Title: Inosine triphosphate pyrophosphatase (ITPA), Chlorocebus sabaeus

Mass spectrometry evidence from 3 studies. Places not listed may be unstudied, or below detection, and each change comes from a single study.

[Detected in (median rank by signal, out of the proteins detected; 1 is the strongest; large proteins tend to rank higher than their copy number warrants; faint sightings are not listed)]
- COS-7 cells — rank 1500 of 7900 (1 study)
- Vero E6 cells (Chlorocebus sabaeus with Severe acute respiratory syndrome coronavirus 2) — rank 2400 of 5300 (2 studies, 2300 to 2400)
- Vero E6 cells — rank 2700 of 6100 (1 study)